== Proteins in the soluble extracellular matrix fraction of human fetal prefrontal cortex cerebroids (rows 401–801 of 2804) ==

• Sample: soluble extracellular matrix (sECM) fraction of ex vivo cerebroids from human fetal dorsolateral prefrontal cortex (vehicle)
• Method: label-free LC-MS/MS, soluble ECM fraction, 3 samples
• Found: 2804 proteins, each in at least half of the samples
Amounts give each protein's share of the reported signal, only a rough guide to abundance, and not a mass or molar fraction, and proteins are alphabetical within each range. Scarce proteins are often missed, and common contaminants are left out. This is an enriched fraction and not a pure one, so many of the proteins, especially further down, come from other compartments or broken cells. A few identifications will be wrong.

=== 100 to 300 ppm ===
• L-aminoadipate-semialdehyde dehydrogenase-phosphopantetheinyl transferase (AASDHPPT) [Q9NRN7]
• Abl interactor 2 (ABI2) [F8WAL6]
• Acetyl-CoA carboxylase 1 (ACACA) [Q13085]
• Acetyl-CoA acetyltransferase, mitochondrial (ACAT1) [P24752]
• Alpha-actinin-4 (ACTN4) [O43707]
• Actin-related protein 2 (ACTR2) [P61160]
• Actin-related protein 3 (ACTR3) [P61158]
• Activity-dependent neuroprotector homeobox protein (ADNP) [Q9H2P0]
• Activator of 90 kDa heat shock protein ATPase homolog 1 (AHSA1) [O95433]
• A-kinase anchor protein 12 (AKAP12) [Q02952]
• Aldo-keto reductase family 1 member A1 (AKR1A1) [P14550]
• Aldo-keto reductase family 1 member C1 (AKR1C1) [Q04828]
• Aldehyde dehydrogenase, mitochondrial (ALDH2) [P05091]
• Alpha-aminoadipic semialdehyde dehydrogenase (ALDH7A1) [A0A1B0GW77]
• Fructose-bisphosphate aldolase A (ALDOA) [P04075]
• Fructose-bisphosphate aldolase C (ALDOC) [P09972]
• APC membrane recruitment protein 2 (AMER2) [Q8N7J2]
• Annexin A6 (ANXA6) [P08133]
• AP-1 complex subunit beta-1 (AP1B1) [Q10567]
• AP-2 complex subunit alpha-1 (AP2A1) [O95782]
• AP-2 complex subunit alpha-2 (AP2A2) [O94973]
• AP-2 complex subunit mu (AP2M1) [E9PFW3]
• AP-3 complex subunit beta-2 (AP3B2) [Q13367]
• Rho GTPase-activating protein 1 (ARHGAP1) [Q07960]
• Rho guanine nucleotide exchange factor 2 (ARHGEF2) [V9GYM8]
• ADP-ribosylation factor-like protein 8A (ARL8A) [Q96BM9]
• Actin-related protein 2/3 complex subunit 1A (ARPC1A) [Q92747]
• Actin-related protein 2/3 complex subunit 2 (ARPC2) [O15144]
• Actin-related protein 2/3 complex subunit 3 (ARPC3) [O15145]
• Actin-related protein 2/3 complex subunit 4 (ARPC4) [P59998]
• Bifunctional purine biosynthesis protein ATIC (ATIC) [P31939]
• ATP synthase F(1) complex subunit delta, mitochondrial (ATP5F1D) [P30049]
• ATP5MF-PTCD1 readthrough (ATP5MF-PTCD1) [G3V325]
• ATP synthase F(0) complex subunit g, mitochondrial (ATP5MG) [O75964]
• ATP synthase peripheral stalk subunit F6, mitochondrial (ATP5PF) [P18859]
• V-type proton ATPase catalytic subunit A (ATP6V1A) [P38606]
• V-type proton ATPase subunit B, brain isoform (ATP6V1B2) [P21281]
• V-type proton ATPase subunit E 1 (ATP6V1E1) [P36543]
• B-cell lymphoma/leukemia 11B (BCL11B) [Q9C0K0]
• Bcl-2-associated transcription factor 1 (BCLAF1) [Q9NYF8]
• Complement component 1 Q subcomponent-binding protein, mitochondrial (C1QBP) [Q07021]
• Calreticulin (CALR) [P27797]
• Calcium/calmodulin-dependent protein kinase type II subunit delta (CAMK2D) [E9PBG7]
• CaM kinase-like vesicle-associated protein (CAMKV) [Q8NCB2]
• Adenylyl cyclase-associated protein 2 (CAP2) [P40123]
• Caprin-1 (CAPRIN1) [Q14444]
• Capping protein (Actin filament) muscle Z-line, beta, isoform CRA_d (CAPZB) [B1AK88]
• Carbonyl reductase [NADPH] 1 (CBR1) [P16152]
• Cystathionine beta-synthase-like protein (CBSL) [P0DN79]
• Chromobox protein homolog 3 (CBX3) [Q13185]
• Cell cycle and apoptosis regulator protein 2 (CCAR2) [Q8N163]
• Cell division control protein 42 homolog (CDC42) [P60953]
• CUG triplet repeat, RNA binding protein 1, isoform CRA_c (CELF1) [G5EA30]
• CUGBP Elav-like family member 2 (CELF2) [A0A0J9YXJ0]
• Chromosome alignment-maintaining phosphoprotein 1 (CHAMP1) [Q96JM3]
• Chromodomain-helicase-DNA-binding protein 3 (CHD3) [Q12873]
• Chromatin target of PRMT1 protein (CHTOP) [Q9Y3Y2]
• CDGSH iron-sulfur domain-containing protein 1 (CISD1) [Q9NZ45]
• Cytoskeleton-associated protein 5 (CKAP5) [Q14008]
• CLIP-associating protein 1 (CLASP1) [F8WA11]
• CLIP-associating protein 2 (CLASP2) [E7EW49]
• Coatomer subunit alpha (COPA) [P53621]
• Coatomer subunit beta (COPB1) [P53618]
• Coatomer subunit beta' (COPB2) [P35606]
• Coatomer protein complex, subunit epsilon, isoform CRA_g (COPE) [M0QXB4]
• Coronin-1C (CORO1C) [Q9ULV4]
• Coronin-2B (CORO2B) [Q9UQ03]
• Cytochrome c oxidase subunit 6C (COX6C) [P09669]
• Cleavage and polyadenylation specificity factor subunit 6 (CPSF6) [Q16630]
• Cleavage and polyadenylation specificity factor subunit 7 (CPSF7) [Q8N684]
• Ketimine reductase mu-crystallin (CRYM) [Q14894]
• Citrate synthase, mitochondrial (CS) [O75390]
• Exportin-2 (CSE1L) [P55060]
• C-terminal-binding protein 2 (CTBP2) [Q5SQP8]
• Catenin alpha-1 (CTNNA1) [P35221]
• Catenin alpha-2 (CTNNA2) [P26232]
• Catenin beta-1 (CTNNB1) [P35222]
• Cathepsin D (CTSD) [P07339]
• Cytochrome b5 type B (CYB5B) [O43169]
• Cytochrome c1, heme protein, mitochondrial (CYC1) [P08574]
• Cytoplasmic FMR1-interacting protein 2 (CYFIP2) [E7EVJ5]
• Aspartate--tRNA ligase, cytoplasmic (DARS1) [P14868]
• DDB1- and CUL4-associated factor 7 (DCAF7) [P61962]
• Dynactin subunit 3 (DCTN3) [O75935]
• DNA damage-binding protein 1 (DDB1) [Q16531]
• Probable ATP-dependent RNA helicase DDX46 (DDX46) [A0A0C4DG89]
• Probable ATP-dependent RNA helicase DDX6 (DDX6) [P26196]
• Dihydrolipoyllysine-residue acetyltransferase component of pyruvate dehydrogenase complex, mitochondrial (DLAT) [P10515]
• Dihydrolipoyllysine-residue succinyltransferase component of 2-oxoglutarate dehydrogenase complex, mitochondrial (DLST) [P36957]
• DnaJ homolog subfamily A member 1 (DNAJA1) [P31689]
• DnaJ homolog subfamily A member 2 (DNAJA2) [O60884]
• DnaJ homolog subfamily B member 1 (DNAJB1) [P25685]
• DnaJ homolog subfamily B member 6 (DNAJB6) [A0A0J9YX62]
• Dynamin-1 (DNM1) [Q05193]
• Dynamin-2 (DNM2) [P50570]
• Dedicator of cytokinesis protein 7 (DOCK7) [Q96N67]
• Dihydropyrimidinase-related protein 4 (DPYSL4) [O14531]
• Desmoplakin (DSP) [P15924]
• Cytoplasmic dynein 1 intermediate chain 2 (DYNC1I2) [Q13409]
• Dynein light chain 1, cytoplasmic (DYNLL1) [P63167]
• Dynein light chain 2, cytoplasmic (DYNLL2) [Q96FJ2]
• Enhancer of mRNA-decapping protein 4 (EDC4) [Q6P2E9]
• Elongation factor 1-beta (EEF1B2) [P24534]
• Elongation factor 1-delta (EEF1D) [E9PRY8]
• 116 kDa U5 small nuclear ribonucleoprotein component (EFTUD2) [Q15029]
• Eukaryotic initiation factor 4A-II (EIF4A2) [Q14240]
• Eukaryotic translation initiation factor 4 gamma 1 (EIF4G1) [Q04637]
• ELAV-like protein (ELAVL4) [A0A0R4J2E6]
• Protein enabled homolog (ENAH) [A0A0U1RRM6]
• Gamma-enolase (ENO2) [P09104]
• Bifunctional glutamate/proline--tRNA ligase (EPRS1) [P07814]
• Epidermal growth factor receptor substrate 15-like 1 (EPS15L1) [Q9UBC2]
• Erlin-2 (ERLIN2) [O94905]
• S-formylglutathione hydrolase (ESD) [P10768]
• rRNA 2'-O-methyltransferase fibrillarin (FBL) [P22087]
• Peptidyl-prolyl cis-trans isomerase FKBP4 (FKBP4) [Q02790]
• Filamin-A (FLNA) [P21333]
• Flotillin-1 (FLOT1) [O75955]
• Far upstream element-binding protein 3 (FUBP3) [Q96I24]
• RNA-binding protein FUS (FUS) [P35637]
• RNA-binding protein FXR1 (FXR1) [P51114]
• Ras GTPase-activating protein-binding protein 1 (G3BP1) [Q13283]
• Neuromodulin (GAP43) [P17677]
• Trifunctional purine biosynthetic protein adenosine-3 (GART) [P22102]
• Transcriptional repressor p66-beta (GATAD2B) [Q8WXI9]
• ATPase GET3 (GET3) [O43681]
• Glutamate dehydrogenase 1, mitochondrial (GLUD1) [P00367]
• Guanine nucleotide-binding protein G(q) subunit alpha (GNAQ) [P50148]
• Guanine nucleotide-binding protein G(s) subunit alpha isoforms XLas (GNAS) [Q5JWF2]
• Guanine nucleotide-binding protein subunit gamma (GNG2) [G3V2N0]
• GRIP1-associated protein 1 (GRIPAP1) [Q4V328]
• Glutathione S-transferase Mu 2 (GSTM2) [P28161]
• Histone H1.10 (H1-10) [Q92522]
• Histone H2A type 1-A (H2AC1) [Q96QV6]
• Histone H2A type 2-B (H2AC21) [Q8IUE6]
• Very-long-chain (3R)-3-hydroxyacyl-CoA dehydratase 3 (HACD3) [Q9P035]
• Trifunctional enzyme subunit alpha, mitochondrial (HADHA) [P40939]
• Trifunctional enzyme subunit beta, mitochondrial (HADHB) [P55084]
• Hemoglobin subunit beta (HBB) [P68871]
• HCG2043426, isoform CRA_b (hCG_2043426) [F6QDS0]
• Hydroxymethylglutaryl-CoA synthase, cytoplasmic (HMGCS1) [Q01581]
• Heterogeneous nuclear ribonucleoprotein F (HNRNPF) [P52597]
• Heterogeneous nuclear ribonucleoprotein H2 (HNRNPH2) [P55795]
• Heterogeneous nuclear ribonucleoprotein U-like protein 1 (HNRNPUL1) [Q9BUJ2]
• Hypoxanthine-guanine phosphoribosyltransferase (HPRT1) [P00492]
• GTPase HRas (HRAS) [P01112]
• 3-hydroxyacyl-CoA dehydrogenase type-2 (HSD17B10) [Q99714]
• 10 kDa heat shock protein, mitochondrial (HSPE1) [P61604]
• Heat shock protein 105 kDa (HSPH1) [Q92598]
• Serine protease HTRA1 (HTRA1) [Q92743]
• E3 ubiquitin-protein ligase HUWE1 (HUWE1) [Q7Z6Z7]
• Immunoglobulin superfamily member 3 (IGSF3) [O75054]
• Inosine-5'-monophosphate dehydrogenase 2 (IMPDH2) [P12268]
• Importin-5 (IPO5) [O00410]
• Ras GTPase-activating-like protein IQGAP1 (IQGAP1) [P46940]
• Probable E3 ubiquitin-protein ligase IRF2BPL (IRF2BPL) [Q9H1B7]
• Immunity-related GTPase family Q protein (IRGQ) [Q8WZA9]
• Kelch repeat and BTB domain-containing protein 11 (KBTBD11) [O94819]
• KH domain-containing, RNA-binding, signal transduction-associated protein 3 (KHDRBS3) [O75525]
• Kinesin-like protein KIF21A (KIF21A) [Q7Z4S6]
• Kinesin-like protein KIF21B (KIF21B) [O75037]
• Kinesin-like protein KIF2A (KIF2A) [O00139]
• Kinesin-1 heavy chain (KIF5B) [P33176]
• Leucine--tRNA ligase, cytoplasmic (LARS1) [Q9P2J5]
• L-lactate dehydrogenase A chain (LDHA) [P00338]
• L-lactate dehydrogenase B chain (LDHB) [P07195]
• Mitochondrial proton/calcium exchanger protein (LETM1) [O95202]
• LIM and calponin homology domains-containing protein 1 (LIMCH1) [Q9UPQ0]
• Lon protease homolog, mitochondrial (LONP1) [K7EKE6]
• Leucine-rich PPR motif-containing protein, mitochondrial (LRPPRC) [P42704]
• Leucine-rich repeat-containing protein 40 (LRRC40) [Q9H9A6]
• U6 snRNA-associated Sm-like protein LSm3 (LSM3) [P62310]
• Putative RNA-binding protein Luc7-like 2 (LUC7L2) [Q9Y383]
• Lysozyme C (LYZ) [P61626]
• Melanoma-associated antigen D2 (MAGED2) [Q9UNF1]
• Microtubule-associated protein 1 light chain 3 beta 2 (MAP1LC3B2) [A6NCE7]
• Dual specificity mitogen-activated protein kinase kinase 2 (MAP2K2) [P36507]
• C-Jun-amino-terminal kinase-interacting protein 3 (MAPK8IP3) [A0A087WYG2]
• Microtubule-associated protein RP/EB family member 2 (MAPRE2) [Q15555]
• Methionine--tRNA ligase, cytoplasmic (MARS1) [P56192]
• DNA replication licensing factor MCM2 (MCM2) [P49736]
• DNA replication licensing factor MCM3 (MCM3) [P25205]
• DNA replication licensing factor MCM7 (MCM7) [P33993]
• Metastasis-associated protein MTA1 (MTA1) [Q13330]
• Microtubule cross-linking factor 3 (MTCL3) [Q5TF21]
• Myosin regulatory light chain 12A (MYL12A) [J3QRS3]
• Myosin light polypeptide 6 (MYL6) [G8JLA2]
• Nucleosome assembly protein 1-like 4 (NAP1L4) [Q99733]
• Alpha-soluble NSF attachment protein (NAPA) [P54920]
• Nuclear autoantigenic sperm protein (NASP) [P49321]
• Nck-associated protein 1 (NCKAP1) [Q9Y2A7]
• Nuclear receptor coactivator 5 (NCOA5) [Q9HCD5]
• NADH dehydrogenase [ubiquinone] 1 alpha subcomplex subunit 10, mitochondrial (NDUFA10) [E7ESZ7]
• NADH dehydrogenase [ubiquinone] 1 alpha subcomplex subunit 13 (NDUFA13) [Q9P0J0]
• NADH dehydrogenase [ubiquinone] 1 alpha subcomplex subunit 5 (NDUFA5) [Q16718]
• NADH dehydrogenase [ubiquinone] 1 alpha subcomplex subunit 9, mitochondrial (NDUFA9) [Q16795]
• NADH dehydrogenase [ubiquinone] 1 beta subcomplex subunit 10 (NDUFB10) [O96000]
• NADH dehydrogenase [ubiquinone] iron-sulfur protein 2, mitochondrial (NDUFS2) [O75306]
• NADH dehydrogenase [ubiquinone] iron-sulfur protein 8, mitochondrial (NDUFS8) [O00217]
• NADH dehydrogenase [ubiquinone] flavoprotein 1, mitochondrial (NDUFV1) [P49821]
• Nuclear factor 1 (NFIB) [Q5VW26]
• Nucleolar protein 56 (NOP56) [O00567]
• Nucleolar protein 58 (NOP58) [Q9Y2X3]
• Cleavage and polyadenylation specificity factor subunit 5 (NUDT21) [O43809]
• Nucleoporin p54 (NUP54) [Q7Z3B4]
• Protein O-GlcNAcase (OGA) [O60502]
• UDP-N-acetylglucosamine--peptide N-acetylglucosaminyltransferase 110 kDa subunit (OGT) [O15294]
• Obg-like ATPase 1 (OLA1) [J3KQ32]
• Dynamin-like 120 kDa protein, mitochondrial (OPA1) [E5KLJ9]
• Serine/threonine-protein kinase OSR1 (OXSR1) [O95747]
• Serine/threonine-protein kinase PAK 2 (PAK2) [Q13177]
• Protein-L-isoaspartate O-methyltransferase (PCMT1) [H7BY58]
• Prenylcysteine oxidase 1 (PCYOX1) [Q9UHG3]
• Programmed cell death protein 6 (PDCD6) [O75340]
• Programmed cell death 6-interacting protein (PDCD6IP) [Q8WUM4]
• Protein disulfide-isomerase A4 (PDIA4) [P13667]
• Protein disulfide-isomerase A6 (PDIA6) [Q15084]
• Astrocytic phosphoprotein PEA-15 (PEA15) [Q15121]
• ATP-dependent 6-phosphofructokinase, liver type (PFKL) [P17858]
• Phosphoglycerate mutase 1 (PGAM1) [P18669]
• 6-phosphogluconate dehydrogenase, decarboxylating (PGD) [P52209]
• 6-phosphogluconolactonase (PGLS) [O95336]
• Membrane-associated progesterone receptor component 2 (PGRMC2) [O15173]
• PH-interacting protein (PHIP) [Q8WWQ0]
• Phosphatidylinositol-binding clathrin assembly protein (PICALM) [Q13492]
• Phosphomevalonate kinase (PMVK) [Q15126]
• Polymerase delta-interacting protein 3 (POLDIP3) [F6VRR5]
• POTE ankyrin domain family member E (POTEE) [Q6S8J3]
• Peptidyl-prolyl cis-trans isomerase B (PPIB) [P23284]
• Serine/threonine-protein phosphatase PP1-beta catalytic subunit (PPP1CB) [P62140]
• Serine/threonine-protein phosphatase 2A catalytic subunit beta isoform (PPP2CB) [P62714]
• Serine/threonine-protein phosphatase 2A 55 kDa regulatory subunit B alpha isoform (PPP2R2A) [P63151]
• Protein phosphatase 3 catalytic subunit alpha (PPP3CA) [Q08209]
• Peroxiredoxin-6 (PRDX6) [P30041]
• cAMP-dependent protein kinase type II-alpha regulatory subunit (PRKAR2A) [P13861]
• Glucosidase 2 subunit beta (PRKCSH) [K7ELL7]
• U4/U6 small nuclear ribonucleoprotein Prp31 (PRPF31) [Q8WWY3]
• Pre-mRNA-processing factor 6 (PRPF6) [O94906]
• Proline-rich protein 36 (PRR36) [Q9H6K5]
• PC4 and SFRS1-interacting protein (PSIP1) [O75475]
• Proteasome subunit beta type-1 (PSMB1) [P20618]
• 26S proteasome regulatory subunit 4 (PSMC1) [P62191]
• 26S proteasome regulatory subunit 10B (PSMC6) [A0A087X2I1]
• 26S proteasome non-ATPase regulatory subunit 1 (PSMD1) [Q99460]
• 26S proteasome non-ATPase regulatory subunit 12 (PSMD12) [O00232]
• 26S proteasome non-ATPase regulatory subunit 13 (PSMD13) [Q9UNM6]
• 26S proteasome non-ATPase regulatory subunit 14 (PSMD14) [O00487]
• 26S proteasome non-ATPase regulatory subunit 2 (PSMD2) [Q13200]
• 26S proteasome non-ATPase regulatory subunit 4 (PSMD4) [P55036]
• 26S proteasome non-ATPase regulatory subunit 6 (PSMD6) [Q15008]
• 26S proteasome non-ATPase regulatory subunit 8 (PSMD8) [P48556]
• Dihydropteridine reductase (QDPR) [P09417]
• Ras-related protein Rab-14 (RAB14) [P61106]
• Ras-related protein Rab-18 (RAB18) [Q9NP72]
• Small ribosomal subunit protein RACK1 (RACK1) [P63244]
• Ras-related protein Ral-A (RALA) [P11233]
• Ran-specific GTPase-activating protein (RANBP1) [P43487]
• Ras-related protein Rap-1b (RAP1B) [P61224]
• Histone-binding protein RBBP4 (RBBP4) [Q09028]
• RNA-binding protein 25 (RBM25) [P49756]
• Retinol-binding protein 1 (RBP1) [P09455]
• Reticulocalbin-1 (RCN1) [Q15293]
• Reticulocalbin-2 (RCN2) [Q14257]
• RELA protein (RELA) [Q2TAM5]
• Transforming protein RhoA (RHOA) [P61586]
• Chaperone Ric-8A (RIC8A) [Q9NPQ8]
• Large ribosomal subunit protein uL11 (RPL12) [P30050]
• Large ribosomal subunit protein eL22 (RPL22) [P35268]
• Large ribosomal subunit protein uL23 (RPL23A) [P62750]
• Large ribosomal subunit protein uL24 (RPL26) [P61254]
• Large ribosomal subunit protein eL27 (RPL27) [P61353]
• Large ribosomal subunit protein eL28 (RPL28) [P46779]
• 60S ribosomal protein L31 (RPL31) [B7Z4C8]
• Large ribosomal subunit protein uL29 (RPL35) [P42766]
• Large ribosomal subunit protein eL33 (RPL35A) [P18077]
• Large ribosomal subunit protein eL36 (RPL36) [Q9Y3U8]
• Large ribosomal subunit protein eL38 (RPL38) [P63173]
• Large ribosomal subunit protein uL18 (RPL5) [P46777]
• Large ribosomal subunit protein P1 (RPLP1) [P05386]
• Regulation of nuclear pre-mRNA domain-containing protein 1A (RPRD1A) [Q96P16]
• Regulation of nuclear pre-mRNA domain-containing protein 1B (RPRD1B) [Q9NQG5]
• Small ribosomal subunit protein eS10 (RPS10) [P46783]
• Small ribosomal subunit protein uS11 (RPS14) [P62263]
• Small ribosomal subunit protein eS19 (RPS19) [P39019]
• Small ribosomal subunit protein uS12 (RPS23) [P62266]
• Small ribosomal subunit protein eS24 (RPS24) [P62847]
• Small ribosomal subunit protein eS25 (RPS25) [P62851]
• RNA-splicing ligase RtcB homolog (RTCB) [Q9Y3I0]
• Reticulon-3 (RTN3) [O95197]
• RNA transcription, translation and transport factor protein (RTRAF) [Q9Y224]
• Scaffold attachment factor B1 (SAFB) [Q15424]
• Sorting and assembly machinery component 50 homolog (SAMM50) [Q9Y512]
• Small COPII coat GTPase SAR1A (SAR1A) [Q9NR31]
• Serine--tRNA ligase, cytoplasmic (SARS) [Q5T5C7]
• Sec1 family domain-containing protein 1 (SCFD1) [Q8WVM8]
• Secernin-1 (SCRN1) [Q12765]
• Succinate dehydrogenase [ubiquinone] flavoprotein subunit, mitochondrial (SDHA) [P31040]
• Septin-5 (SEPTIN5) [Q99719]
• Septin-9 (SEPTIN9) [Q9UHD8]
• Protein SET (SET) [Q01105]
• Splicing factor 1 (SF1) [Q15637]
• Splicing factor 3B subunit 4 (SF3B4) [Q15427]
• Splicing factor 3B subunit 6 (SF3B6) [Q9Y3B4]
• Sideroflexin (SFXN3) [A0A1P0AYU5]
• Small glutamine-rich tetratricopeptide repeat-containing protein alpha (SGTA) [O43765]
• Endophilin-A2 (SH3GL1) [Q99961]
• Serine hydroxymethyltransferase, mitochondrial (SHMT2) [P34897]
• Tricarboxylate transport protein, mitochondrial (SLC25A1) [P53007]
• Electrogenic aspartate/glutamate antiporter SLC25A12, mitochondrial (SLC25A12) [O75746]
• ADP/ATP translocase 1 (SLC25A4) [P12235]
• ADP/ATP translocase 3 (SLC25A6) [P12236]
• Amino acid transporter heavy chain SLC3A2 (SLC3A2) [P08195]
• SMARCA4 isoform 2 (SMARCA4) [Q9HBD4]
• SWI/SNF complex subunit SMARCC2 (SMARCC2) [F8VXC8]
• Structural maintenance of chromosomes protein 1A (SMC1A) [Q14683]
• Structural maintenance of chromosomes protein 3 (SMC3) [Q9UQE7]
• Alpha-synuclein (SNCA) [P37840]
• U1 small nuclear ribonucleoprotein 70 kDa (SNRNP70) [P08621]
• Small nuclear ribonucleoprotein Sm D1 (SNRPD1) [P62314]
• Small nuclear ribonucleoprotein E (SNRPE) [P62304]
• Sorting nexin-12 (SNX12) [A0A087X0R6]
• Sorting nexin-3 (SNX3) [O60493]
• Transcription factor SOX-5 (SOX5) [P35711]
• Proto-oncogene tyrosine-protein kinase Src (SRC) [P12931]
• SLIT-ROBO Rho GTPase-activating protein 2 (SRGAP2) [O75044]
• Signal recognition particle 14 kDa protein (SRP14) [P37108]
• Signal recognition particle subunit SRP68 (SRP68) [Q9UHB9]
• Signal recognition particle subunit SRP72 (SRP72) [O76094]
• Serine/arginine-rich splicing factor 10 (SRSF10) [O75494]
• Serine/arginine-rich splicing factor 11 (SRSF11) [Q05519]
• Serine/arginine-rich splicing factor 4 (SRSF4) [Q08170]
• Serine/arginine-rich splicing factor 9 (SRSF9) [Q13242]
• Hsc70-interacting protein (ST13) [P50502]
• Serine-threonine kinase receptor-associated protein (STRAP) [Q9Y3F4]
• Striatin-4 (STRN4) [Q9NRL3]
• Succinate--CoA ligase [ADP-forming] subunit beta, mitochondrial (SUCLA2) [Q9P2R7]
• SURP and G-patch domain-containing protein 2 (SUGP2) [M0R2Z9]
• SUN domain-containing protein 2 (SUN2) [Q9UH99]
• Synapsin-3 (SYN3) [O14994]
• Synaptotagmin-1 (SYT1) [P21579]
• T-box brain protein 1 (TBR1) [Q16650]
• Alpha-globin transcription factor CP2 (TFCP2) [Q12800]
• Thyroid hormone receptor-associated protein 3 (THRAP3) [Q9Y2W1]
• Transketolase (TKT) [P29401]
• Talin-1 (TLN1) [Q9Y490]
• Transmembrane emp24 domain-containing protein 10 (TMED10) [P49755]
• Transmembrane emp24 domain-containing protein 9 (TMED9) [Q9BVK6]
• Transportin-1 (TNPO1) [Q92973]
• Triosephosphate isomerase (TPI1) [P60174]
• Tropomyosin alpha-3 chain (TPM3) [A0A087WWU8]
• Transformer-2 protein homolog alpha (TRA2A) [Q13595]
• Heat shock protein 75 kDa, mitochondrial (TRAP1) [Q12931]
• Tripartite motif-containing protein 2 (TRIM2) [Q9C040]
• Triple functional domain protein (TRIO) [O75962]
• Tubulin alpha chain-like 3 (TUBAL3) [A6NHL2]
• Tubulin beta-6 chain (TUBB6) [Q9BUF5]
• Thioredoxin-like protein 1 (TXNL1) [O43396]
• Ubiquitin-associated protein 2-like (UBAP2L) [Q14157]
• Cytochrome b-c1 complex subunit 8 (UQCRQ) [O14949]
• General vesicular transport factor p115 (USO1) [O60763]
• Vesicle-associated membrane protein-associated protein A (VAPA) [Q9P0L0]
• Synaptic vesicle membrane protein VAT-1 homolog (VAT1) [Q99536]
• Vacuolar protein sorting-associated protein VTA1 homolog (VTA1) [Q9NP79]
• WD repeat-containing protein 1 (WDR1) [O75083]
• WD repeat-containing protein 47 (WDR47) [O94967]
• Exportin-1 (XPO1) [O14980]
• Tyrosine--tRNA ligase, cytoplasmic (YARS1) [P54577]
• YLP motif-containing protein 1 (YLPM1) [P49750]
• 14-3-3 protein eta (YWHAH) [Q04917]
• Zinc finger protein 512 (ZNF512) [Q96ME7]

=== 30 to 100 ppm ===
• Acetyl-CoA acetyltransferase, cytosolic (ACAT2) [Q9BWD1]
• Apoptotic chromatin condensation inducer in the nucleus (ACIN1) [Q9UKV3]
• Double-stranded RNA-specific adenosine deaminase (ADAR) [P55265]
• Adenosylhomocysteinase (AHCY) [P23526]
• Rho GDP-dissociation inhibitor 1 (ARHGDIA) [P52565]
• ATP synthase F(0) complex subunit k, mitochondrial (ATP5MK) [Q96IX5]
• Ataxin-10 (ATXN10) [Q9UBB4]
• BCL11 transcription factor A (BCL11A) [Q9H165]
• Calponin-3 (CNN3) [Q15417]
• Eukaryotic translation initiation factor 2 subunit 1 (EIF2S1) [P05198]
• Eukaryotic translation initiation factor 3 subunit A (EIF3A) [Q14152]
• Phenylalanine--tRNA ligase alpha subunit (FARSA) [K7ER00]
• Lactoylglutathione lyase (GLO1) [Q04760]
• G-protein-signaling modulator 1 (GPSM1) [A0A0A0MRC4]
• Heterogeneous nuclear ribonucleoprotein D-like (HNRNPDL) [O14979]
• Very-long-chain 3-oxoacyl-CoA reductase (HSD17B12) [Q53GQ0]
• Kinesin light chain 2 (KLC2) [Q9H0B6]
• GTPase KRas (KRAS) [P01116]
• Leucine-rich repeat-containing protein 59 (LRRC59) [Q96AG4]
• Mitochondrial carrier homolog 2 (MTCH2) [Q9Y6C9]
• NADH dehydrogenase [ubiquinone] iron-sulfur protein 5 (NDUFS5) [O43920]
• POU domain, class 3, transcription factor 3 (POU3F3) [P20264]
• Ras-related protein Rab-3A (RAB3A) [P20336]
• RNA-binding protein 10 (RBM10) [P98175]
• Sorting nexin (SNX6) [A0A0A0MRI2]
• FACT complex subunit SSRP1 (SSRP1) [Q08945]
• Stomatin-like protein 2, mitochondrial (STOML2) [Q9UJZ1]
• FACT complex subunit SPT16 (SUPT16H) [Q9Y5B9]
• Mitochondrial import receptor subunit TOM20 homolog (TOMM20) [Q15388]
• Tumor susceptibility gene 101 protein (TSG101) [Q99816]
• SUMO-activating enzyme subunit 2 (UBA2) [Q9UBT2]